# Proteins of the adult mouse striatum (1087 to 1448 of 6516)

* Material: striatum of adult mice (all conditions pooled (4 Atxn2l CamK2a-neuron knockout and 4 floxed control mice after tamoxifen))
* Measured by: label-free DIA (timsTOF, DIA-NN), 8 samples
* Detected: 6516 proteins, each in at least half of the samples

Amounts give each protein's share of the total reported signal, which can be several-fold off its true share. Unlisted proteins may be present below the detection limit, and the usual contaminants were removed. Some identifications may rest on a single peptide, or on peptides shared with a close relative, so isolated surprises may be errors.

* RARS1 [170 ppm]
* PFDN1 [170 ppm]
* RBM14 [170 ppm]
* PTK2B [170 ppm]
* MINK1 [170 ppm]
* PDE4B [170 ppm]
* FBXL16 [170 ppm]
* BRSK1 [170 ppm]
* EHD3 [170 ppm]
* RAB11B [170 ppm]
* ACTN2 [170 ppm]
* CTNND2 [170 ppm]
* GNA13 [170 ppm]
* VTI1A [170 ppm]
* TOLLIP [170 ppm]
* PSMD7 [170 ppm]
* NDUFB3 [170 ppm]
* HSDL2 [170 ppm]
* ADSS2 [170 ppm]
* KIF2A [170 ppm]
* KLC2 [170 ppm]
* TMEM65 [170 ppm]
* MARK2 [170 ppm]
* SNX4 [170 ppm]
* PSMB3 [170 ppm]
* PTPRN [170 ppm]
* SLC25A1 [170 ppm]
* FXR2 [170 ppm]
* NECAB2 [170 ppm]
* RAB23 [170 ppm]
* HPCA [170 ppm]
* LONP1 [170 ppm]
* NDUFS3 [170 ppm]
* HMGCS1 [170 ppm]
* HSD17B10 [160 ppm]
* CIRBP [160 ppm]
* PPP1R9A [160 ppm]
* GGT7 [160 ppm]
* HINT1 [160 ppm]
* RUVBL2 [160 ppm]
* PPP2R2A [160 ppm]
* FKBP8 [160 ppm]
* SH3GL3 [160 ppm]
* SLC25A18 [160 ppm]
* RPS15 [160 ppm]
* FKBP3 [160 ppm]
* PDIA4 [160 ppm]
* MRAS [160 ppm]
* PPP2CB [160 ppm, seen in 7 of 8]
* RMDN3 [160 ppm]
* DNM2 [160 ppm]
* MYCBP2 [160 ppm]
* WDR47 [160 ppm]
* SMAP1 [160 ppm]
* ACTR3B [160 ppm]
* GRIN2B [160 ppm]
* GPRC5B [160 ppm]
* OGT [160 ppm]
* HOOK3 [160 ppm]
* CIT [160 ppm]
* CKAP5 [160 ppm]
* BECN1 [160 ppm]
* EXOC7 [160 ppm]
* ARHGAP44 [160 ppm]
* ARPP21 [160 ppm, seen in 5 of 8]
* SBF1 [160 ppm]
* EIF3A [160 ppm]
* AGL [160 ppm]
* GNA11 [160 ppm]
* ANP32B [160 ppm]
* PURB [160 ppm]
* LYPLA2 [160 ppm]
* MPP2 [160 ppm]
* EZR [160 ppm]
* ACTR10 [160 ppm]
* BROX [150 ppm]
* AGRN [150 ppm]
* ADAP1 [150 ppm]
* VPS16 [150 ppm]
* CDC42SE2 [150 ppm]
* PITPNC1 [150 ppm]
* RPS21 [150 ppm]
* BANF1 [150 ppm]
* PRUNE2 [150 ppm]
* ALYREF [150 ppm]
* CKMT1B [150 ppm]
* OXSR1 [150 ppm]
* LLGL1 [150 ppm]
* CELF2 [150 ppm]
* GAS7 [150 ppm]
* DDX5 [150 ppm]
* PGM2L1 [150 ppm]
* CADM4 [150 ppm]
* PAFAH1B3 [150 ppm]
* CNDP2 [150 ppm]
* SMS [150 ppm]
* CLIP2 [150 ppm]
* VTA1 [150 ppm]
* MYH14 [150 ppm]
* SNX1 [150 ppm]
* EIF3I [150 ppm]
* AK3 [150 ppm]
* PSMD9 [150 ppm]
* SRP72 [150 ppm]
* SH3BGRL [150 ppm]
* RBMX [150 ppm]
* DYNC1I2 [150 ppm]
* NOP58 [150 ppm]
* CCDC88A [150 ppm]
* RALB [150 ppm]
* SCAMP3 [150 ppm]
* NCAN [150 ppm]
* RAB8B [150 ppm]
* PEX5L [150 ppm]
* RAB3B [150 ppm]
* TRIM3 [150 ppm]
* CAB39 [140 ppm]
* MCU [140 ppm]
* ARFGAP1 [140 ppm]
* RAB3D [140 ppm]
* TRIO [140 ppm]
* PRPS1 [140 ppm]
* SNX12 [140 ppm]
* TINAGL1 [140 ppm]
* TECR [140 ppm]
* OSBP [140 ppm]
* STRN [140 ppm]
* PREP [140 ppm]
* ERMN [140 ppm]
* GLRX3 [140 ppm]
* PPP3CB [140 ppm]
* PPP2R5C [140 ppm]
* UFD1 [140 ppm]
* MACROD2 [140 ppm]
* CACNG8 [140 ppm]
* PFDN5 [140 ppm]
* DDAH2 [140 ppm]
* BRSK2 [140 ppm]
* H2AC21 [140 ppm]
* EIF4E [140 ppm]
* CLCN3 [140 ppm]
* EIF4A3 [140 ppm]
* VPS33A [140 ppm]
* SFXN1 [140 ppm]
* RTRAF [140 ppm]
* SGTB [140 ppm]
* KPNA4 [140 ppm]
* SNX2 [140 ppm]
* GRM5 [140 ppm]
* CNN3 [140 ppm]
* FAM98B [140 ppm]
* TXN2 [140 ppm]
* TIMM44 [140 ppm]
* CHP1 [140 ppm]
* SUB1 [140 ppm]
* RPL14 [140 ppm]
* ALDH7A1 [140 ppm]
* GARS1 [140 ppm]
* WDR37 [140 ppm]
* CNTN2 [140 ppm]
* APBA1 [140 ppm]
* ABLIM2 [140 ppm]
* SLC25A13 [140 ppm]
* TMED10 [140 ppm]
* SNRPD1 [140 ppm]
* TOMM34 [140 ppm]
* PHF24 [140 ppm]
* DBT [140 ppm]
* SNTA1 [140 ppm]
* CUL3 [140 ppm]
* NBEA [140 ppm]
* PSMD13 [140 ppm]
* LANCL1 [140 ppm]
* NCEH1 [130 ppm]
* DGKB [130 ppm]
* NADK2 [130 ppm]
* GET3 [130 ppm]
* BRAF [130 ppm]
* SEC13 [130 ppm]
* RUVBL1 [130 ppm]
* GRIN1 [130 ppm]
* FKBP2 [130 ppm]
* MTX2 [130 ppm]
* OPCML [130 ppm]
* CALU [130 ppm]
* GABRB2 [130 ppm]
* OGA [130 ppm]
* YBX1 [130 ppm]
* MIX23 [130 ppm]
* CYFIP1 [130 ppm]
* XPNPEP1 [130 ppm]
* EMD [130 ppm]
* HMOX2 [130 ppm]
* WNK1 [130 ppm]
* MAPK15 [130 ppm, seen in 5 of 8]
* TIPRL [130 ppm]
* CRIP1 [130 ppm]
* PIP4K2A [130 ppm]
* ADK [130 ppm]
* DST [130 ppm]
* ABCF2 [130 ppm]
* LMNB2 [130 ppm]
* AGPAT3 [130 ppm]
* SEC23A [130 ppm]
* PACSIN2 [130 ppm]
* GRHPR [130 ppm]
* PMM2 [130 ppm]
* CSK [130 ppm]
* ARHGEF7 [130 ppm]
* NUMBL [130 ppm]
* MTHFD1 [130 ppm]
* CACNB1 [130 ppm]
* ITPR1 [130 ppm]
* EEA1 [130 ppm]
* SRI [130 ppm]
* EIF2S2 [130 ppm]
* CUL1 [130 ppm]
* HSD17B4 [130 ppm]
* MARK1 [130 ppm]
* ARMC1 [130 ppm]
* COPB2 [130 ppm]
* ABHD12 [130 ppm]
* ARFIP2 [130 ppm]
* PPT1 [130 ppm]
* SRSF7 [130 ppm]
* CACNB4 [130 ppm]
* OSCP1 [130 ppm]
* PLPBP [130 ppm]
* TBCB [130 ppm]
* STUB1 [130 ppm]
* RAPGEF4 [130 ppm]
* SETD7 [120 ppm]
* UBE3A [120 ppm]
* COQ9 [120 ppm]
* NDUFS6 [120 ppm, seen in 7 of 8]
* FGG [120 ppm]
* NDUFS7 [120 ppm]
* ACAA1 [120 ppm]
* SPARC [120 ppm]
* PSPC1 [120 ppm]
* DDX17 [120 ppm]
* ROGDI [120 ppm]
* COX17 [120 ppm]
* ACAP2 [120 ppm]
* LRRC7 [120 ppm]
* PIN1 [120 ppm]
* ERLIN2 [120 ppm]
* FARSB [120 ppm]
* PLCL1 [120 ppm]
* EIF4A2 [120 ppm]
* DAZAP1 [120 ppm]
* FLNA [120 ppm]
* RHOT1 [120 ppm]
* RANBP3 [120 ppm]
* PTRH2 [120 ppm]
* AAMP [120 ppm]
* BTF3L4 [120 ppm]
* EEF1B2 [120 ppm]
* TPPP3 [120 ppm]
* RABGGTA [120 ppm]
* EIF3B [120 ppm]
* ATL3 [120 ppm]
* USO1 [120 ppm]
* BCKDHA [120 ppm]
* DNAJB11 [120 ppm]
* GCLC [120 ppm]
* MMUT [120 ppm]
* CDC42EP4 [120 ppm]
* PPP1R1A [120 ppm]
* FUNDC2 [120 ppm]
* GAPVD1 [120 ppm]
* GNG11 [120 ppm]
* API5 [120 ppm]
* SAE1 [120 ppm]
* MTAP [120 ppm]
* HDAC11 [120 ppm]
* STRN3 [120 ppm]
* TXN [120 ppm]
* PDCD6 [120 ppm]
* NAP1L4 [120 ppm]
* AIMP2 [120 ppm]
* NDUFB7 [120 ppm]
* AKAP7 [120 ppm, seen in 7 of 8]
* GABBR2 [120 ppm]
* SYNRG [120 ppm]
* SEC61B [120 ppm]
* TANC2 [120 ppm]
* SLC2A1 [120 ppm]
* ROMO1 [120 ppm]
* PCYT2 [120 ppm]
* HAS1 [120 ppm, seen in 6 of 8]
* SYNCRIP [120 ppm]
* CUL5 [120 ppm]
* METAP2 [120 ppm]
* EIF2S3 [120 ppm]
* MAPK8IP3 [120 ppm]
* UFC1 [120 ppm]
* VPS50 [120 ppm]
* CSE1L [120 ppm]
* MICU1 [120 ppm]
* AMT [120 ppm]
* PAK3 [110 ppm]
* SHMT2 [110 ppm]
* TMPO [110 ppm]
* TSPAN14 [110 ppm]
* SHOC2 [110 ppm]
* SH3GLB1 [110 ppm]
* LETMD1 [110 ppm]
* RPS26 [110 ppm]
* THRAP3 [110 ppm]
* SLC17A6 [110 ppm]
* MTX3 [110 ppm]
* RPLP0 [110 ppm]
* EIF5 [110 ppm]
* ALCAM [110 ppm]
* GRM1 [110 ppm]
* ME3 [110 ppm]
* STXBP5L [110 ppm]
* FXYD1 [110 ppm]
* NUDC [110 ppm]
* ITM2C [110 ppm]
* UBE2Q1 [110 ppm]
* AP1G1 [110 ppm]
* RRBP1 [110 ppm]
* NLN [110 ppm]
* SULT4A1 [110 ppm]
* POLR2M [110 ppm]
* CCDC177 Coiled-coil domain-containing protein 177 [110 ppm]
* TSFM [110 ppm]
* ILF3 [110 ppm]
* STX7 [110 ppm]
* PLCB4 [110 ppm]
* LUC7L [110 ppm]
* TMOD1 [110 ppm]
* SEC22B [110 ppm]
* EHD1 [110 ppm]
* CPSF7 [110 ppm]
* TIMM8A [110 ppm]
* UFM1 [110 ppm]
* BCAN [110 ppm]
* GANAB [110 ppm]
* DIRAS1 [110 ppm]
* ALDH4A1 [110 ppm]
* FARP1 [110 ppm]
* UBE2Z [110 ppm]
* RAB15 [110 ppm]
* NFS1 [110 ppm]
* NUDT21 [110 ppm]
* RPL23 [110 ppm]
* USP7 [110 ppm]
* MRTFB [110 ppm]
* ILDR2 [110 ppm]
* MYDGF [110 ppm]
* DLGAP1 [110 ppm]
* GNL1 [110 ppm]
* EIF3G [110 ppm]
* ASAP2 [110 ppm]
* AKAP2 [110 ppm]
* BCAP31 [110 ppm]
* TOMM20 [110 ppm]
* MFN2 [110 ppm]
* ERP29 [110 ppm]